## Sus scrofa CALCRL (Calcitonin gene-related peptide type 1 receptor) [Q8WN93]

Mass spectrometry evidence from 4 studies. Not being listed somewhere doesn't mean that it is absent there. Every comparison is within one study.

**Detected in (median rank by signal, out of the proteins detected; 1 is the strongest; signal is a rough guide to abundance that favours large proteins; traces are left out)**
* lung  #460 of 4600 (1 study)
* lung  #1000 of 4200 (2 studies, 930 to 1100)
* lung lower lobe  #1200 of 3200 (1 study)
* lung upper lobe  #1200 of 2900 (1 study)